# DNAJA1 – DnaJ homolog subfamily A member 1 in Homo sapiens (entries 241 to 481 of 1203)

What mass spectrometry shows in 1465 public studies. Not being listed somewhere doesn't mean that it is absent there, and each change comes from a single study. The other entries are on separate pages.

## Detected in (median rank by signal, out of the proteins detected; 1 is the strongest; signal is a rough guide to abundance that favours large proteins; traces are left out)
- Huh7 xenograft tumor (Homo sapiens with Mus musculus): #630 of 4400 (1 study)
- HFFF-TERT fibroblasts (Homo sapiens with Human betaherpesvirus 5): #800 of 7000 (2 studies, 620 to 980)
- KM12 cells: #710 of 5500 (2 studies, 460 to 960)
- metastatic pancreatic ductal adenocarcinoma tumor: #800 of 7000 (1 study)
- bile duct: #650 of 4600 (1 study)
- iPSC-derived cardiac cells: #800 of 6800 (1 study)
- WaGa cells (Homo sapiens with Merkel cell polyomavirus): #620 of 4200 (1 study)
- pericytes (Homo sapiens with Severe acute respiratory syndrome coronavirus 2): #780 of 6500 (1 study)
- T24 cells: #640 of 4400 (4 studies, 270 to 910)
- MUTZ-3 cells: #620 of 4200 (1 study)
- SK-N-SH cells (Homo sapiens with Japanese encephalitis virus): #550 of 3200 (1 study)
- A2780 cells: #760 of 6100 (4 studies, 650 to 1100)
- iPSC-derived astrocytes (Homo sapiens with JC polyomavirus): #850 of 7600 (1 study)
- H226 cells: #550 of 3100 (1 study)
- epithelial cells: #520 of 2900 (1 study)
- hTERT-BJ-5ta fibroblasts: #470 of 2300 (1 study)
- embryonic stem cells: #830 of 7200 (5 studies, 710 to 900)
- RPTEC/TERT1 cells: #570 of 3300 (2 studies, 550 to 590)
- Huh7 cells (Homo sapiens with MERS coronavirus): #820 of 6900 (1 study)
- VCaP cells: #780 of 6300 (2 studies, 430 to 1100)
- HL-60 cells: #670 of 4600 (6 studies, 330 to 1100)
- liver spheroids: #600 of 3700 (2 studies)
- lymphoblastoid cells: #600 of 3600 (2 studies, 510 to 690)
- HepAD38 cells: #660 of 4400 (1 study)
- DKFZ-BT66 cells: #760 of 5700 (1 study)
- cholangiocytes: #870 of 7500 (1 study)
- pancreatic stellate cells: #650 of 4200 (1 study)
- T cells: #620 of 3700 (7 studies, 140 to 1800)
- induced neurons: #770 of 5900 (5 studies, 560 to 1000)
- NCI-H1568 cells: #850 of 7200 (1 study)
- BxPC-3 cells: #580 of 3300 (3 studies, 580 to 590)
- hippocampal graft (Homo sapiens with Mus musculus): #880 of 7600 (1 study)
- Caco-2 cells (Homo sapiens with Severe acute respiratory syndrome coronavirus 2): #720 of 5100 (4 studies, 380 to 990)
- Ishikawa cells: #740 of 5400 (2 studies, 700 to 780)
- MCF7 and T47D cells: #870 of 7400 (1 study)
- colorectal cancer organoids: #800 of 6200 (3 studies, 700 to 900)
- MOLT-4 cells: #760 of 5600 (2 studies, 350 to 1200)
- EBC-1 cells: #720 of 5000 (2 studies, 500 to 940)
- ACHN cells: #600 of 3400 (1 study)
- THP-1 cells: #680 of 4400 (19 studies, middle half 560 to 770)
- iPSC-derived dopaminergic neurons: #960 of 8800 (1 study)
- iPSC-derived neurons: #840 of 6800 (6 studies, 370 to 1300)
- KGN cells: #660 of 4100 (3 studies, 270 to 770)
- activated CD4+ T cells: #600 of 3400 (1 study)
- iPSC-derived podocytes: #600 of 3400 (1 study)
- NCI-H1975 cells: #760 of 5500 (2 studies, 530 to 1000)
- ACH-3P cells: #530 of 2600 (1 study)
- Hs 766T cells: #510 of 2400 (2 studies, 480 to 540)
- brainstem organoids: #570 of 3000 (1 study)
- HCC827 cells: #700 of 4500 (2 studies, 320 to 1100)
- HFF-1 cells (Homo sapiens with Monkeypox virus): #580 of 3000 (1 study)
- D283 Med cells: #1000 of 9600 (1 study)
- HBEC3-KT cells: #720 of 4600 (1 study)
- 22Rv1 cells: #750 of 5100 (9 studies, middle half 620 to 1000)
- 451Lu cells: #660 of 4000 (1 study)
- NLF cells: #630 of 3600 (1 study)
- HK-2 cells: #720 of 4600 (2 studies, 700 to 740)
- SiHa cells (Homo sapiens with Human papillomavirus type 16): #660 of 3900 (1 study)
- Calu-3 cells: #920 of 7400 (2 studies, 710 to 1100)
- liver sinusoidal endothelial cells: #880 of 6800 (1 study)
- OE33 cells: #720 of 4600 (2 studies, 700 to 740)
- urothelial tumor cells: #650 of 3700 (1 study)
- TIG-3 cells: #880 of 6700 (1 study)
- HSB-2 cells: #620 of 3300 (1 study)
- HepG2 cells: #830 of 6000 (20 studies, middle half 750 to 1100)
- thymus: #600 of 3100 (1 study)
- Ewing sarcoma cells: #930 of 7300 (1 study)
- LUHMES cells: #750 of 4700 (2 studies, 580 to 920)
- PeTa cells: #660 of 3700 (1 study)
- Expi293F cells: #640 of 3400 (1 study)
- Caco-2 cells: #740 of 4500 (7 studies, 290 to 2100)
- UPMD2 cells: #620 of 3200 (1 study)
- COR-L24 cells: #1000 of 8500 (1 study)
- SF188 cells: #580 of 2800 (1 study)
- low-grade serous ovarian carcinoma cell lines: #820 of 5500 (1 study)
- HMEC-1 cells: #640 of 3300 (1 study)
- SeAx cells: #660 of 3500 (1 study)
- OCI cells: #600 of 2900 (1 study)
- peripheral blood leukocytes: #720 of 4100 (1 study)
- MV4-11 cells: #900 of 6300 (6 studies, 440 to 1900)
- testis: #700 of 3900 (2 studies, 480 to 930)
- HCC1937 cells: #720 of 4100 (1 study)
- LNCaP AI cells: #930 of 6700 (1 study)
- HMy2.C1R cells: #1000 of 7700 (1 study)
- HCA2 fibroblasts: #510 of 2000 (1 study)
- NB1 cells: #1000 of 8300 (2 studies, 920 to 1200)
- BT40 cells: #780 of 4600 (1 study)
- HCT-15 cells: #880 of 5900 (2 studies, 620 to 1100)
- prostate cancer cells: #960 of 7100 (3 studies, 76 to 1100)
- KMS-34 cells: #780 of 4700 (1 study)
- leukemic stem/progenitor cells: #1000 of 7800 (1 study)
- 2102Ep cells: #650 of 3200 (1 study)
- SK-BR-3 cells: #860 of 5600 (3 studies, 740 to 1200)
- H1944 cells: #600 of 2700 (1 study)
- HEL cells: #860 of 5500 (1 study)
- BT-20 cells: #910 of 6000 (2 studies, 900 to 920)
- SK-N-BE(2)-C cells: #800 of 4700 (1 study)
- PSN1 cells: #1100 of 8900 (1 study)
- ES-2 cells: #820 of 4800 (1 study)
- glioblastoma cells: #840 of 5000 (6 studies, 410 to 1200)
- CD34+ hematopoietic stem/progenitor cells: #990 of 7000 (1 study)
- SK-N-SH cells (Homo sapiens with Severe acute respiratory syndrome coronavirus 2): #810 of 4600 (1 study)
- NCI-H23 cells: #880 of 5400 (2 studies, 710 to 1000)
- retinal pigment epithelium: #1000 of 7100 (1 study)
- SK-MEL-2 cells: #970 of 6600 (1 study)
- OPM-2 cells: #1100 of 8100 (1 study)
- diffuse intrinsic pontine glioma cells: #610 of 2600 (1 study)
- DLD-1 cells: #740 of 3800 (9 studies, middle half 560 to 1000)
- AML blasts: #910 of 5800 (2 studies, 700 to 1100)
- MDA-MB-415 cells: #770 of 4000 (1 study)
- NCI-H838 cells: #680 of 3100 (1 study)
- craniopharyngioma: #880 of 5300 (1 study)
- cerebral cortex: #900 of 5500 (5 studies, 610 to 1100)
- MDA-MB-468 cells: #910 of 5600 (5 studies, 710 to 990)
- DU145 cells: #960 of 6200 (2 studies, 630 to 1300)
- perirhinal cortex: #850 of 4900 (1 study)
- bronchial epithelial cells (Homo sapiens with Severe acute respiratory syndrome-related coronavirus): #900 of 5400 (1 study)
- PC-3 cells: #930 of 5800 (10 studies, middle half 590 to 1300)
- OVSAHO cells: #860 of 5000 (1 study)
- DKFZ-BT40 cells: #920 of 5600 (1 study)
- BJ-5ta cells: #980 of 6400 (1 study)
- MCF-7 cells: #780 of 4000 (37 studies, middle half 620 to 1100)
- Caki-1 cells: #580 of 2200 (3 studies, 510 to 1000)
- skull: #800 of 4200 (2 studies, 490 to 1100)
- Huh7 cells (Homo sapiens with Zika virus): #520 of 1800 (1 study)
- 786-O cells: #570 of 2200 (1 study)
- myotubes: #730 of 3500 (2 studies, 520 to 940)
- microglia: #1100 of 7200 (1 study)
- Calu-3 cells (Homo sapiens with Severe acute respiratory syndrome coronavirus 2): #1100 of 7400 (4 studies, 650 to 1200)
- tumor pericytes: #930 of 5600 (1 study)
- HMC3 cells: #1100 of 8100 (2 studies, 1000 to 1200)
- BT-549 cells: #960 of 5900 (4 studies, 320 to 1300)
- SU.86.86 cells: #1100 of 7900 (1 study)
- glioblastoma stem cells: #680 of 2900 (2 studies, 440 to 910)
- placenta barrier model: #1000 of 7000 (1 study)
- iPSC-derived cardiomyocyte differentiation culture: #820 of 4400 (1 study)
- HGEK-16 gingival keratinocytes (Homo sapiens with Aggregatibacter aphrophilus): #720 of 3300 (1 study)
- naive B cells: #720 of 3300 (2 studies, 650 to 790)
- medulloblastoma: #1100 of 7700 (2 studies, 800 to 1400)
- HFF-1 cells (Homo sapiens with Human betaherpesvirus 5): #900 of 5100 (1 study)
- lentoid bodies: #1200 of 8700 (1 study)
- LP-1 cells: #1100 of 8100 (1 study)
- hESC-derived organoids: #1100 of 7200 (1 study)
- NIH:OVCAR-3 cells: #890 of 4900 (1 study)
- bronchial epithelial cells (Homo sapiens with Severe acute respiratory syndrome coronavirus 2): #930 of 5400 (1 study)
- SUP-T1 cells: #660 of 2700 (2 studies, 420 to 890)
- LNCaP-abl cells: #550 of 1900 (1 study)
- vertebra: #960 of 5700 (1 study)
- OMM2.5 cells: #740 of 3400 (1 study)
- MM.1S cells: #950 of 5600 (8 studies, middle half 850 to 1200)
- Caki-2 cells: #730 of 3300 (1 study)
- SW1990 cells: #1100 of 7000 (1 study)
- SW48 cells: #740 of 3400 (1 study)
- entorhinal cortex: #880 of 4800 (1 study)
- liver microtissues: #460 of 1300 (1 study)
- mobilized peripheral blood CD34+ cells: #1200 of 8300 (1 study)
- HEK293T cells (Homo sapiens with Human immunodeficiency virus 1): #360 of 800 (1 study)
- HUVEC: #1000 of 6000 (7 studies, 760 to 1700)
- WM239A cells: #1100 of 7200 (1 study)
- melanoma: #1100 of 7300 (3 studies, 920 to 2200)
- pancreatic duct-like organoids: #920 of 5200 (2 studies, 720 to 1100)
- umbilical vein endothelial cells: #830 of 4100 (6 studies, 400 to 1200)
- iPSC-derived midbrain dopaminergic neurons: #1100 of 6800 (2 studies, 860 to 1300)
- HGEK-16 gingival keratinocytes (Homo sapiens with Aggregatibacter aphrophilus with Aggregatibacter actinomycetemcomitans): #740 of 3300 (1 study)
- HLE-B3 cells: #880 of 4600 (1 study)
- meibomian gland carcinoma cells: #800 of 3800 (1 study)
- NUGC-4 cells: #630 of 2300 (1 study)
- cervical squamous cell carcinoma cells: #1000 of 6300 (1 study)
- JSQ-3 cells: #740 of 3300 (1 study)
- SK-MEL-28 cells: #1100 of 7000 (2 studies, 780 to 1400)
- HPDE cells: #660 of 2500 (1 study)
- ChiPS4 cells: #810 of 3900 (1 study)
- C3A cells: #770 of 3400 (1 study)
- cardiac organoids: #960 of 5200 (2 studies, 910 to 1000)
- H4 cells: #950 of 5100 (1 study)
- acute myeloid leukemia cells: #870 of 4300 (1 study)
- adipose-derived stem cells: #740 of 3100 (1 study)
- HGEK-16 gingival keratinocytes (Homo sapiens with Aggregatibacter actinomycetemcomitans): #770 of 3300 (1 study)
- frontal lobe: #730 of 3000 (1 study)
- prefrontal cortex: #950 of 5000 (2 studies, 930 to 960)
- stem cell-derived cardiomyocyte aggregates: #840 of 4000 (1 study)
- cartilage chondrocytes: #750 of 3100 (1 study)
- SUIT-2 cells: #650 of 2300 (2 studies, 470 to 820)
- intrahepatic cholangiocarcinoma cell lines: #700 of 2700 (1 study)
- nasal epithelium ALI culture (Homo sapiens with Severe acute respiratory syndrome coronavirus 2): #890 of 4300 (1 study)
- PNT1A cells: #990 of 5300 (1 study)
- HFF-1 cells: #930 of 4700 (4 studies, 570 to 1200)
- TT cells: #1200 of 8100 (1 study)
- 3D bone model: #790 of 3300 (1 study)
- HFFF2 cells: #1100 of 6700 (1 study)
- dermal lymphatic endothelial cells: #930 of 4600 (1 study)
- MRC-5 cells: #940 of 4700 (2 studies, 590 to 1300)
- AsPC-1 cells: #870 of 4000 (3 studies, 760 to 880)
- bronchial epithelial cells: #930 of 4600 (2 studies, 900 to 970)
- CD8+ CAR-T cells: #1100 of 6400 (1 study)
- CD34+ bone marrow cells: #880 of 4100 (1 study)
- bone marrow mesenchymal progenitor cells: #810 of 3500 (1 study)
- giant cell tumor of bone cells: #1200 of 7000 (1 study)
- ARPE-19 cells: #1100 of 6600 (2 studies, 1000 to 1200)
- urinary bladder: #550 of 1600 (1 study)
- midbrain organoids: #920 of 4400 (2 studies, 510 to 1300)
- peripheral blood mononuclear cells: #1100 of 5900 (5 studies, 720 to 1900)
- osteosarcoma cells: #1200 of 7100 (1 study)
- HGEK-16 gingival keratinocytes: #770 of 3100 (1 study)
- Panc 10.05 cells: #1000 of 5500 (1 study)
- KYSE-270 cells: #1300 of 8300 (1 study)
- dentate gyrus: #970 of 4900 (1 study)
- nasal epithelium ALI culture: #920 of 4300 (1 study)
- iPSC-derived cardiomyocytes: #950 of 4600 (8 studies, middle half 870 to 1100)
- JHOC-5 cells: #1200 of 6900 (2 studies, 1100 to 1200)
- SUIT-2.028 cells: #590 of 1700 (1 study)
- placental villi: #800 of 3200 (1 study)
- SQ20B cells: #800 of 3200 (1 study)
- HK-2 cells (Homo sapiens with Severe acute respiratory syndrome coronavirus 2): #930 of 4300 (1 study)
- LNCaP cells: #1000 of 5000 (8 studies, middle half 870 to 1100)
- kidney tubular epithelial cells: #1400 of 9200 (1 study)
- lens: #420 of 880 (2 studies, 410 to 430)
- bone marrow mesenchymal stem cells: #900 of 4000 (3 studies, 700 to 1500)
- lung microvascular endothelial cells: #960 of 4600 (1 study)
- iPSC-derived endothelial cells: #1200 of 6700 (1 study)
- MKN cells: #670 of 2200 (1 study)
- trophectoderm stem cells: #780 of 3000 (1 study)
- HFFF-TERT fibroblasts (Homo sapiens with human cytomegalovirus): #1100 of 5800 (1 study)
- iPS cells: #830 of 3400 (5 studies, 500 to 1100)
- endothelial colony forming cells: #1300 of 8300 (1 study)
- CHME3 cells: #880 of 3800 (1 study)
- Huh-7 Lunet cells: #750 of 2700 (1 study)
- NCI-H660 cells: #1400 of 9500 (1 study)
- H1975 cells: #790 of 3000 (1 study)
- BT-474 cells: #1100 of 5800 (4 studies, 650 to 1200)
- ovarian tumor: #1200 of 7300 (3 studies, 1200 to 1300)
- differentiated neurons: #820 of 3200 (1 study)
- C-33 A cells: #540 of 1400 (1 study)
- neuroepithelial stem cells: #830 of 3200 (1 study)
- keratinocytes: #930 of 4100 (6 studies, 400 to 1500)
- H1688 cells: #680 of 2200 (1 study)
- SK-OV-3 cells: #910 of 3900 (5 studies, 630 to 1600)
- VL-17A cells: #1100 of 6100 (1 study)
- monocyte-derived mature dendritic cells (Homo sapiens with Human alphaherpesvirus 2): #910 of 3900 (1 study)
- BEAS-2B cells: #730 of 2500 (3 studies, 390 to 860)
- myoblasts: #760 of 2700 (2 studies, 580 to 940)